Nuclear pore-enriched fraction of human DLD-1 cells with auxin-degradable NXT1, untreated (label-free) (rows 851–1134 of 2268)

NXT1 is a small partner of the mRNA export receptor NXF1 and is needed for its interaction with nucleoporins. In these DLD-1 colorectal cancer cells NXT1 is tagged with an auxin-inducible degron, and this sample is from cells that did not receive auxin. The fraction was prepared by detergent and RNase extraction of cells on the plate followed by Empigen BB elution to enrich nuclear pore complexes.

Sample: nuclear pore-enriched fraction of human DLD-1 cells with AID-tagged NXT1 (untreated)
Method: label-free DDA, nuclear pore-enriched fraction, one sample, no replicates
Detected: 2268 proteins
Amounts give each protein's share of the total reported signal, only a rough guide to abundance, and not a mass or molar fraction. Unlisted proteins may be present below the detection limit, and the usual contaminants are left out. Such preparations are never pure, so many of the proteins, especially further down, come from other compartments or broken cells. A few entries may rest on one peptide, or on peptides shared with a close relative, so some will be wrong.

Rank	Gene	Protein id	Name	Amount (ppm)	Annotated in
851	RPS18	P62269	Small ribosomal subunit protein uS13	88	cytoplasm
852	RPS19	P39019	Small ribosomal subunit protein eS19	88	cytoplasm and nucleus
853	PRPF3	O43395	U4/U6 small nuclear ribonucleoprotein Prp3	87	nucleus
854	PODXL	O00592	Podocalyxin	87	apical cell membrane and cell projection
855	ZDHHC5	Q9C0B5	Palmitoyltransferase ZDHHC5	87	cell membrane and synapse
856	KDM5A	P29375	Lysine-specific demethylase 5A	87	nucleus and nucleolus
857	ELAVL1	Q15717	ELAV-like protein 1	87	cytoplasm and nucleus
858	POLR1F	Q3B726	DNA-directed RNA polymerase I subunit RPA43	87	nucleus and nucleolus
859	FRG1	Q14331	Protein FRG1	86	nucleus and cajal body
860	ZNF326	Q5BKZ1	DBIRD complex subunit ZNF326	86	nucleus
861	CSNK1G3	Q9Y6M4	Casein kinase I isoform gamma-3	86	cytoplasm
862	EBNA1BP2	Q99848	Probable rRNA-processing protein EBP2	86	nucleus and nucleolus
863	CRAT	P43155	Carnitine O-acetyltransferase	86	endoplasmic reticulum and peroxisome
864	PAK4	O96013	Serine/threonine-protein kinase PAK 4	86	cytoplasm
865	RSRC2	Q7L4I2	Arginine/serine-rich coiled-coil protein 2	85	
866	CASK	O14936	Peripheral plasma membrane protein CASK	85	nucleus and cytoplasm
867	POLR2E	P19388	DNA-directed RNA polymerases I, II, and III subunit RPABC1	84	nucleus and nucleolus
868	ANAPC7	Q9UJX3	Anaphase-promoting complex subunit 7	83	cytoplasm and cytoskeleton
869	CXXC1	Q9P0U4	CXXC-type zinc finger protein 1	83	nucleus
870	ZHX1	Q9UKY1	Zinc fingers and homeoboxes protein 1	83	nucleus
871	EXOSC9	Q06265	Exosome complex component RRP45	83	cytoplasm and nucleus
872	HMGA2	P52926	High mobility group protein HMGI-C	83	nucleus
873	EHMT2	Q96KQ7	Histone-lysine N-methyltransferase EHMT2	83	nucleus and chromosome
874	MVP	Q14764	Major vault protein	83	cytoplasm and nucleus
875	CXADR	P78310	Coxsackievirus and adenovirus receptor	82	cell membrane and basolateral cell membrane
876	ACAA1	P09110	3-ketoacyl-CoA thiolase, peroxisomal	82	peroxisome
877	ETF1	P62495	Eukaryotic peptide chain release factor subunit 1	81	cytoplasm
878	RSBN1L	Q6PCB5	Lysine-specific demethylase RSBN1L	81	nucleus
879	DCAF13	Q9NV06	DDB1- and CUL4-associated factor 13	81	nucleus and nucleolus
880	MTUS1	Q9ULD2	Microtubule-associated tumor suppressor 1	81	mitochondrion and Golgi
881	RBM8A	Q9Y5S9	RNA-binding protein 8A	81	nucleus and cytoplasm
882	GNL3	Q9BVP2	Guanine nucleotide-binding protein-like 3	81	nucleus and nucleolus
883	UHRF2	Q96PU4	E3 ubiquitin-protein ligase UHRF2	81	nucleus and chromosome
884	ASPH	Q12797	Aspartyl/asparaginyl beta-hydroxylase	81	endoplasmic reticulum and sarcoplasmic reticulum membrane
885	SEPTIN6	Q14141	Septin-6	80	cytoplasm and cytoskeleton
886	SAMD9	Q5K651	Sterile alpha motif domain-containing protein 9	80	cytoplasm
887	SS18	Q15532	Protein SSXT	80	nucleus
888	ZMYM3	Q14202	Zinc finger MYM-type protein 3	80	nucleus
889	DNAJB1	P25685	DnaJ homolog subfamily B member 1	80	cytoplasm and nucleus
890	URB1	O60287	Nucleolar pre-ribosomal-associated protein 1	80	nucleus and nucleolus
891	DECR1	Q16698	2,4-dienoyl-CoA reductase [(3E)-enoyl-CoA-producing], mitochondrial	79	mitochondrion
892	SMNDC1	O75940	Survival of motor neuron-related-splicing factor 30	79	nucleus and cajal body
893	ACAT1	P24752	Acetyl-CoA acetyltransferase, mitochondrial	79	mitochondrion
894	KIF5B	P33176	Kinesin-1 heavy chain	79	cytoplasm and cytoskeleton
895	RPL22	P35268	Large ribosomal subunit protein eL22	79	cytoplasm
896	PHGDH	O43175	D-3-phosphoglycerate dehydrogenase	78	
897	YTHDC2	Q9H6S0	3'-5' RNA helicase YTHDC2	78	cytoplasm and perinuclear region
898	RPS10	P46783	Small ribosomal subunit protein eS10	78	cytoplasm and nucleus
899	SIPA1L3	O60292	Signal-induced proliferation-associated 1-like protein 3	78	apical cell membrane
900	SRSF9	Q13242	Serine/arginine-rich splicing factor 9	78	nucleus
901	ANK3	Q12955	Ankyrin-3	78	cytoplasm and cytoskeleton
902	VAPA	Q9P0L0	Vesicle-associated membrane protein-associated protein A	77	endoplasmic reticulum and cell membrane
903	EHMT1	Q9H9B1	Histone-lysine N-methyltransferase EHMT1	77	nucleus and chromosome
904	RPL30	P62888	Large ribosomal subunit protein eL30	76	cytoplasm
905	ACLY	P53396	ATP-citrate synthase	76	cytoplasm and cytosol
906	CCAR1	Q8IX12	Cell division cycle and apoptosis regulator protein 1	76	cytoplasm and perinuclear region
907	DDX3Y	O15523	ATP-dependent RNA helicase DDX3Y	76	cytoplasm and nucleus
908	CROCC	Q5TZA2	Rootletin	76	cytoplasm and cytoskeleton
909	PRRC2C	Q9Y520	Protein PRRC2C	75	cytoplasm and stress granule
910	DNAJA2	O60884	DnaJ homolog subfamily A member 2	75	membrane
911	SAP130	Q9H0E3	Histone deacetylase complex subunit SAP130	75	nucleus
912	L3MBTL2	Q969R5	Lethal(3)malignant brain tumor-like protein 2	75	nucleus
913	MEN1	O00255	Menin	75	nucleus
914	RPN2	P04844	Dolichyl-diphosphooligosaccharide--protein glycosyltransferase subunit 2	75	endoplasmic reticulum
915	TRIP12	Q14669	E3 ubiquitin-protein ligase TRIP12	75	nucleus and nucleoplasm
916	L3MBTL3	Q96JM7	Lethal(3)malignant brain tumor-like protein 3	74	nucleus
917	SH3D19	Q5HYK7	SH3 domain-containing protein 19	74	cytoplasm and nucleus
918	ILKAP	Q9H0C8	Integrin-linked kinase-associated serine/threonine phosphatase 2C	74	cytoplasm
919	DNAJA1	P31689	DnaJ homolog subfamily A member 1	74	membrane and cytoplasm
920	MBD2	Q9UBB5	Methyl-CpG-binding domain protein 2	74	nucleus and chromosome
921	CCT2	P78371	T-complex protein 1 subunit beta	73	cytoplasm
922	PPIL2	Q13356	RING-type E3 ubiquitin-protein ligase PPIL2	73	nucleus
923	DDX50	Q9BQ39	ATP-dependent RNA helicase DDX50	73	nucleus and nucleolus
924	UTP3	Q9NQZ2	Something about silencing protein 10	73	nucleus and nucleolus
925	TLK2	Q86UE8	Serine/threonine-protein kinase tousled-like 2	72	nucleus and nucleoplasm
926	RPL7A	P62424	Large ribosomal subunit protein eL8	72	cytoplasm
927	MAGI1	Q96QZ7	Membrane-associated guanylate kinase, WW and PDZ domain-containing protein 1	72	cell junction and tight junction
928	NRF1	Q16656	Nuclear respiratory factor 1	72	nucleus
929	KPNA2	P52292	Importin subunit alpha-1	72	cytoplasm and nucleus
930	CBX2	Q14781	Chromobox protein homolog 2	72	nucleus and chromosome
931	PRPF38B	Q5VTL8	Pre-mRNA-splicing factor 38B	72	nucleus
932	SCAF4	O95104	SR-related and CTD-associated factor 4	71	nucleus
933	TENT4B	Q8NDF8	Terminal nucleotidyltransferase 4B	71	nucleus and nucleolus
934	EXOSC2	Q13868	Exosome complex component RRP4	71	cytoplasm and nucleus
935	IMMT	Q16891	MICOS complex subunit MIC60	71	mitochondrion
936	SNRNP27	Q8WVK2	U4/U6.U5 small nuclear ribonucleoprotein 27 kDa protein	70	nucleus
937	ZC3H14	Q6PJT7	Zinc finger CCCH domain-containing protein 14	70	nucleus and cytoplasm
938	GNB1	P62873	Guanine nucleotide-binding protein G(I)/G(S)/G(T) subunit beta-1	70	
939	PAICS	P22234	Bifunctional phosphoribosylaminoimidazole carboxylase/phosphoribosylaminoimidazole succinocarboxamide synthetase	70	
940	KIFC1	Q9BW19	Kinesin-like protein KIFC1	70	nucleus and cytoplasm
941	CCNT1	O60563	Cyclin-T1	69	nucleus
942	SLAIN2	Q9P270	SLAIN motif-containing protein 2	69	cytoplasm and cytoskeleton
943	PHIP	Q8WWQ0	PH-interacting protein	69	nucleus
944	FOSL2	P15408	Fos-related antigen 2	69	nucleus
945	HNRNPDL	O14979	Heterogeneous nuclear ribonucleoprotein D-like	69	nucleus and cytoplasm
946	SDCBP	O00560	Syntenin-1	68	cell junction and focal adhesion
947	CSNK1A1	P48729	Casein kinase I isoform alpha	68	cytoplasm and cytoskeleton
948	CDKN2AIP	Q9NXV6	CDKN2A-interacting protein	68	nucleus and nucleoplasm
949	GTF2F1	P35269	General transcription factor IIF subunit 1	68	nucleus
950	ALDH16A1	Q8IZ83	Aldehyde dehydrogenase family 16 member A1	68	
951	ORC3	Q9UBD5	Origin recognition complex subunit 3	68	nucleus and chromosome
952	CPSF3	Q9UKF6	Cleavage and polyadenylation specificity factor subunit 3	68	nucleus
953	UIMC1	Q96RL1	BRCA1-A complex subunit RAP80	68	nucleus
954	TNS3	Q68CZ2	Tensin-3	68	cell junction and focal adhesion
955	PTPN2	P17706	Tyrosine-protein phosphatase non-receptor type 2	67	endoplasmic reticulum and nucleus
956	CDH3	P22223	Cadherin-3	67	cell membrane
957	RPLP1	P05386	Large ribosomal subunit protein P1	67	
958	SEC24C	P53992	Protein transport protein Sec24C	67	cytoplasmic vesicle and copii-coated vesicle membrane
959	BRAP	Q7Z569	BRCA1-associated protein	66	cytoplasm
960	EIF3B	P55884	Eukaryotic translation initiation factor 3 subunit B	66	cytoplasm and stress granule
961	TAX1BP1	Q86VP1	Tax1-binding protein 1	66	cytoplasm and mitochondrion
962	ABCE1	P61221	ATP-binding cassette sub-family E member 1	66	cytoplasm and mitochondrion
963	PPFIA1	Q13136	Liprin-alpha-1	66	cytoplasm and cell cortex
964	ABI2	Q9NYB9	Abl interactor 2	66	cytoplasm and nucleus
965	FNDC3A	Q9Y2H6	Fibronectin type-III domain-containing protein 3A	66	Golgi
966	RPS12	P25398	Small ribosomal subunit protein eS12	65	cytoplasm and nucleus
967	SRSF10	O75494	Serine/arginine-rich splicing factor 10	65	nucleus and cytoplasm
968	NARS1	O43776	Asparagine--tRNA ligase, cytoplasmic	65	cytoplasm
969	CSTF2T	Q9H0L4	Cleavage stimulation factor subunit 2 tau variant	64	nucleus
970	PPP1CA	P62136	Serine/threonine-protein phosphatase PP1-alpha catalytic subunit	64	cytoplasm and nucleus
971	YTHDF3	Q7Z739	YTH domain-containing family protein 3	64	cytoplasm and cytosol
972	NPM3	O75607	Nucleoplasmin-3	64	nucleus and nucleolus
973	PDIA5	Q14554	Protein disulfide-isomerase A5	64	endoplasmic reticulum
974	ELOA	Q14241	Elongin-A	64	nucleus
975	GLIPR2	Q9H4G4	Golgi-associated plant pathogenesis-related protein 1	63	Golgi
976	PRRC2A	P48634	Protein PRRC2A	63	cytoplasm and nucleus
977	TRMT61A	Q96FX7	tRNA (adenine(58)-N(1))-methyltransferase catalytic subunit TRMT61A	63	nucleus
978	C1orf226	A1L170	Uncharacterized protein C1orf226	63	
979	MSH3	P20585	DNA mismatch repair protein Msh3	63	
980	ZNF318	Q5VUA4	Zinc finger protein 318	63	nucleus
981	CDK1	P06493	Cyclin-dependent kinase 1	62	nucleus and cytoplasm
982	BICRA	Q9NZM4	BRD4-interacting chromatin-remodeling complex-associated protein	62	nucleus
983	CEP170	Q5SW79	Centrosomal protein of 170 kDa	62	cytoplasm and cytoskeleton
984	MTCL1	Q9Y4B5	Microtubule cross-linking factor 1	62	lateral cell membrane and apical cell membrane
985	VPS72	Q15906	Vacuolar protein sorting-associated protein 72 homolog	62	nucleus
986	TBL1XR1	Q9BZK7	F-box-like/WD repeat-containing protein TBL1XR1	62	nucleus
987	SF3A2	Q15428	Splicing factor 3A subunit 2	62	nucleus
988	EEFSEC	P57772	Selenocysteine-specific elongation factor	62	cytoplasm and nucleus
989	MOGS	Q13724	Mannosyl-oligosaccharide glucosidase	62	endoplasmic reticulum
990	WDR24	Q96S15	GATOR2 complex protein WDR24	61	lysosome
991	PINX1	Q96BK5	PIN2/TERF1-interacting telomerase inhibitor 1	61	nucleus and nucleolus
992	NSD2	O96028	Histone-lysine N-methyltransferase NSD2	61	nucleus and chromosome
993	SUMO2	P61956	Small ubiquitin-related modifier 2	61	nucleus and pml body
994	RREB1	Q92766	Ras-responsive element-binding protein 1	61	nucleus
995	SUV39H2	Q9H5I1	Histone-lysine N-methyltransferase SUV39H2	61	nucleus and chromosome
996	RAD18	Q9NS91	E3 ubiquitin-protein ligase RAD18	61	nucleus and cytoplasm
997	CYFIP1	Q7L576	Cytoplasmic FMR1-interacting protein 1	61	cytoplasm and perinuclear region
998	POLR1E	Q9GZS1	DNA-directed RNA polymerase I subunit RPA49	60	nucleus and nucleolus
999	FAM169A	Q9Y6X4	Soluble lamin-associated protein of 75 kDa	60	nucleus
1000	RPS7	P62081	Small ribosomal subunit protein eS7	60	cytoplasm and cytoskeleton
1001	LEO1	Q8WVC0	RNA polymerase-associated protein LEO1	59	nucleus
1002	MAGT1	Q9H0U3	Dolichyl-diphosphooligosaccharide--protein glycosyltransferase subunit MAGT1	59	cell membrane and endoplasmic reticulum
1003	RPL8	P62917	Large ribosomal subunit protein uL2	59	cytoplasm
1004	DDX27	ENSG00000124228	Probable ATP-dependent RNA helicase DDX27	59	
1005	PPP1R9A	Q9ULJ8	Neurabin-1	59	cytoplasm and cytoskeleton
1006	MAK16	Q9BXY0	Protein MAK16 homolog	59	nucleus and nucleolus
1007	TAF10	Q12962	Transcription initiation factor TFIID subunit 10	59	nucleus
1008	BCL7C	Q8WUZ0	B-cell CLL/lymphoma 7 protein family member C	59	
1009	RPL18	Q07020	Large ribosomal subunit protein eL18	59	cytoplasm and cytosol
1010	RAC1	P63000	Ras-related C3 botulinum toxin substrate 1	59	cell membrane and melanosome
1011	ZHX2	Q9Y6X8	Zinc fingers and homeoboxes protein 2	59	nucleus
1012	GSK3B	P49841	Glycogen synthase kinase-3 beta	57	cytoplasm and nucleus
1013	EPC2	Q52LR7	Enhancer of polycomb homolog 2	57	nucleus
1014	TRMT6	Q9UJA5	tRNA (adenine(58)-N(1))-methyltransferase non-catalytic subunit TRM6	57	nucleus
1015	DLG5	Q8TDM6	Disks large homolog 5	57	cell junction and cell membrane
1016	NUP85	Q9BW27	Nuclear pore complex protein Nup85	57	nucleus and nuclear pore complex
1017	SRPRA	P08240	Signal recognition particle receptor subunit alpha	56	endoplasmic reticulum
1018	NCKAP1	Q9Y2A7	Nck-associated protein 1	56	cell membrane and cell projection
1019	AQR	O60306	RNA helicase aquarius	56	nucleus and nucleoplasm
1020	SMPDL3B	Q92485	Acid sphingomyelinase-like phosphodiesterase 3b	56	secreted and cell membrane
1021	TFIP11	Q9UBB9	Tuftelin-interacting protein 11	56	cytoplasm and nucleus
1022	BRD7	Q9NPI1	Bromodomain-containing protein 7	56	nucleus and chromosome
1023	G3BP2	Q9UN86	Ras GTPase-activating protein-binding protein 2	56	cytoplasm and stress granule
1024	LIN54	Q6MZP7	Protein lin-54 homolog	56	nucleus
1025	HELLS	Q9NRZ9	Lymphoid-specific helicase	55	nucleus
1026	FAM98A	Q8NCA5	Protein FAM98A	55	
1027	EMC1	Q8N766	ER membrane protein complex subunit 1	55	endoplasmic reticulum
1028	ARID1B	Q8NFD5	AT-rich interactive domain-containing protein 1B	55	nucleus
1029	NUP42	O15504	Nucleoporin NUP42	55	nucleus and nuclear pore complex
1030	BCL7A	Q4VC05	B-cell CLL/lymphoma 7 protein family member A	55	
1031	PARD6B	Q9BYG5	Partitioning defective 6 homolog beta	55	cytoplasm and cell membrane
1032	TLK1	Q9UKI8	Serine/threonine-protein kinase tousled-like 1	55	nucleus
1033	SATB2	Q9UPW6	DNA-binding protein SATB2	55	nucleus
1034	PHC2	Q8IXK0	Polyhomeotic-like protein 2	55	nucleus
1035	ACTR1A	P61163	Alpha-centractin	55	cytoplasm and cytoskeleton
1036	LYN	P07948	Tyrosine-protein kinase Lyn	54	cell membrane and nucleus
1037	SYTL2	Q9HCH5	Synaptotagmin-like protein 2	54	cytoplasm and cell membrane
1038	RPS11	P62280	Small ribosomal subunit protein uS17	54	cytoplasm and nucleus
1039	CHD7	Q9P2D1	Chromodomain-helicase-DNA-binding protein 7	54	nucleus and nucleolus
1040	SLC2A1	P11166	Solute carrier family 2, facilitated glucose transporter member 1	54	cell membrane and melanosome
1041	DOCK7	Q96N67	Dedicator of cytokinesis protein 7	54	cell projection and axon
1042	POLE3	Q9NRF9	DNA polymerase epsilon subunit 3	53	nucleus
1043	DDB2	Q92466	DNA damage-binding protein 2	53	nucleus and chromosome
1044	SHOC2	Q9UQ13	Leucine-rich repeat protein SHOC-2	53	cytoplasm and nucleus
1045	UTP20	O75691	Small subunit processome component 20 homolog	53	nucleus and nucleolus
1046	CREB1	P16220	Cyclic AMP-responsive element-binding protein 1	53	nucleus
1047	RBM17	Q96I25	Splicing factor 45	53	nucleus
1048	SNRPB2	P08579	U2 small nuclear ribonucleoprotein B''	52	nucleus
1049	ARL6IP4	Q66PJ3	ADP-ribosylation factor-like protein 6-interacting protein 4	52	nucleus and nucleolus
1050	WDR12	Q9GZL7	Ribosome biogenesis protein WDR12	52	nucleus and nucleolus
1051	MAD1L1	Q9Y6D9	Mitotic spindle assembly checkpoint protein MAD1	52	nucleus and chromosome
1052	ATP8B1	O43520	Phospholipid-transporting ATPase IC	52	cell membrane and apical cell membrane
1053	MEAF6	Q9HAF1	Chromatin modification-related protein MEAF6	52	nucleus and nucleolus
1054	WDR74	Q6RFH5	WD repeat-containing protein 74	52	nucleus and nucleolus
1055	PCBP2	Q15366	Poly(rC)-binding protein 2	52	nucleus and cytoplasm
1056	NELFE	P18615	Negative elongation factor E	52	nucleus and chromosome
1057	HNRNPH1	P31943	Heterogeneous nuclear ribonucleoprotein H	52	nucleus and nucleoplasm
1058	PPP1R12C	Q9BZL4	Protein phosphatase 1 regulatory subunit 12C	52	cytoplasm and cytoskeleton
1059	TRAF4	Q9BUZ4	TNF receptor-associated factor 4	51	cytoplasm and nucleus
1060	WAPL	Q7Z5K2	Wings apart-like protein homolog	51	nucleus and chromosome
1061	SKP1	P63208	S-phase kinase-associated protein 1	51	
1062	MED25	Q71SY5	Mediator of RNA polymerase II transcription subunit 25	51	nucleus
1063	RPS6	P62753	Small ribosomal subunit protein eS6	51	cytoplasm and nucleus
1064	MORF4L1	Q9UBU8	Mortality factor 4-like protein 1	51	nucleus
1065	YWHAZ	P63104	14-3-3 protein zeta/delta	51	cytoplasm and melanosome
1066	CTSL	P07711	Procathepsin L	51	lysosome and apical cell membrane
1067	RYBP	Q8N488	RING1 and YY1-binding protein	51	nucleus and cytoplasm
1068	POLR2C	P19387	DNA-directed RNA polymerase II subunit RPB3	51	nucleus
1069	CEP68	Q76N32	Centrosomal protein of 68 kDa	50	cytoplasm and cytoskeleton
1070	RBMXL1	Q96E39	RNA binding motif protein, X-linked-like-1	50	nucleus
1071	BAP1	Q92560	Ubiquitin carboxyl-terminal hydrolase BAP1	50	cytoplasm and nucleus
1072	HSDL2	Q6YN16	Hydroxysteroid dehydrogenase-like protein 2	50	peroxisome and mitochondrion
1073	TOR1AIP1	Q5JTV8	Torsin-1A-interacting protein 1	50	nucleus
1074	APOBEC3B	Q9UH17	DNA dC->dU-editing enzyme APOBEC-3B	50	nucleus
1075	TBC1D10B	Q4KMP7	TBC1 domain family member 10B	49	cytoplasm and cell membrane
1076	CALR	P27797	Calreticulin	49	endoplasmic reticulum and cytoplasm
1077	SRSF5	Q13243	Serine/arginine-rich splicing factor 5	49	nucleus
1078	EDC3	Q96F86	Enhancer of mRNA-decapping protein 3	49	cytoplasm and p-body
1079	POLR2A	ENSG00000181222	DNA-directed RNA polymerase II subunit RPB1	49	
1080	MED23	Q9ULK4	Mediator of RNA polymerase II transcription subunit 23	49	nucleus
1081	BRD9	Q9H8M2	Bromodomain-containing protein 9	48	nucleus
1082	TAF9B	Q9HBM6	Transcription initiation factor TFIID subunit 9B	48	nucleus
1083	RPL24	P83731	Large ribosomal subunit protein eL24	48	cytoplasm
1084	CCT3	P49368	T-complex protein 1 subunit gamma	48	cytoplasm
1085	NFXL1	Q6ZNB6	NF-X1-type zinc finger protein NFXL1	48	membrane
1086	POLR1H	Q9P1U0	DNA-directed RNA polymerase I subunit RPA12	48	nucleus and nucleolus
1087	DTD1	Q8TEA8	D-aminoacyl-tRNA deacylase 1	48	nucleus and cytoplasm
1088	CBX4	O00257	E3 SUMO-protein ligase CBX4	48	nucleus
1089	SMARCAL1	Q9NZC9	SWI/SNF-related matrix-associated actin-dependent regulator of chromatin subfamily A-like protein 1	48	nucleus
1090	PABPC1	P11940	Polyadenylate-binding protein 1	47	cytoplasm and stress granule
1091	RPS27	P42677	Small ribosomal subunit protein eS27	47	cytoplasm and nucleus
1092	TADA2B	Q86TJ2	Transcriptional adapter 2-beta	47	nucleus
1093	DTX3L	Q8TDB6	E3 ubiquitin-protein ligase DTX3L	47	cytoplasm and nucleus
1094	EXOSC5	Q9NQT4	Exosome complex component RRP46	47	nucleus and nucleolus
1095	KLF5	Q13887	Krueppel-like factor 5	47	nucleus
1096	FHL2	Q14192	Four and a half LIM domains protein 2	47	cytoplasm and nucleus
1097	NSMCE4A	Q9NXX6	Non-structural maintenance of chromosomes element 4 homolog A	47	nucleus and chromosome
1098	TRA2A	Q13595	Transformer-2 protein homolog alpha	47	nucleus
1099	SORBS2	O94875	Sorbin and SH3 domain-containing protein 2	46	cytoplasm and perinuclear region
1100	BRPF1	P55201	Peregrin	46	nucleus and chromosome
1101	PAXBP1	Q9Y5B6	PAX3- and PAX7-binding protein 1	46	nucleus
1102	COBL	O75128	Protein cordon-bleu	46	cell membrane and cytoplasm
1103	TWF2	Q6IBS0	Twinfilin-2	46	cytoplasm and cytoskeleton
1104	TFRC	P02786	Transferrin receptor protein 1	46	cell membrane and melanosome
1105	DHX57	Q6P158	Putative ATP-dependent RNA helicase DHX57	46	
1106	HSPE1	P61604	10 kDa heat shock protein, mitochondrial	46	mitochondrion
1107	RPS28	P62857	Small ribosomal subunit protein eS28	46	cytoplasm and cytosol
1108	CAAP1	Q9H8G2	Caspase activity and apoptosis inhibitor 1	46	
1109	EML3	Q32P44	Echinoderm microtubule-associated protein-like 3	45	cytoplasm and cytoskeleton
1110	SP3	Q02447	Transcription factor Sp3	45	nucleus and pml body
1111	SPATS2L	Q9NUQ6	SPATS2-like protein	45	cytoplasm and nucleus
1112	YTHDF1	Q9BYJ9	YTH domain-containing family protein 1	45	cytoplasm and p-body
1113	MED13L	Q71F56	Mediator of RNA polymerase II transcription subunit 13-like	45	nucleus
1114	ATP6V1B2	P21281	V-type proton ATPase subunit B, brain isoform	45	apical cell membrane and melanosome
1115	GLE1	Q53GS7	mRNA export factor GLE1	45	nucleus and cytoplasm
1116	MRGBP	Q9NV56	MRG/MORF4L-binding protein	45	nucleus
1117	PRKCI	P41743	Protein kinase C iota type	45	cytoplasm and membrane
1118	MORF4L2	Q15014	Mortality factor 4-like protein 2	45	nucleus
1119	HIP1R	O75146	Huntingtin-interacting protein 1-related protein	45	cytoplasm and perinuclear region
1120	GTF2H1	P32780	General transcription factor IIH subunit 1	45	nucleus
1121	TBL2	Q9Y4P3	Transducin beta-like protein 2	45	
1122	CIZ1	Q9ULV3	Cip1-interacting zinc finger protein	44	nucleus
1123	CLTA	P09496	Clathrin light chain A	44	cytoplasmic vesicle membrane and membrane
1124	RPS15	P62841	Small ribosomal subunit protein uS19	44	cytoplasm
1125	PATZ1	Q9HBE1	POZ-, AT hook-, and zinc finger-containing protein 1	44	nucleus
1126	ARPC4	P59998	Actin-related protein 2/3 complex subunit 4	44	cytoplasm and cytoskeleton
1127	CAPRIN1	Q14444	Caprin-1	44	cytoplasm and cytoplasmic ribonucleoprotein granule
1128	HNRNPUL1	Q9BUJ2	Heterogeneous nuclear ribonucleoprotein U-like protein 1	44	nucleus
1129	ZNF609	O15014	Zinc finger protein 609	43	nucleus
1130	PRNP	P04156	Major prion protein	43	cell membrane and Golgi
1131	BRCC3	P46736	Lys-63-specific deubiquitinase BRCC36	43	nucleus and cytoplasm
1132	MRM3	Q9HC36	rRNA methyltransferase 3, mitochondrial	43	mitochondrion
1133	LIN7C	Q9NUP9	Protein lin-7 homolog C	43	cell membrane and basolateral cell membrane
1134	ING5	Q8WYH8	Inhibitor of growth protein 5	43	nucleus and chromosome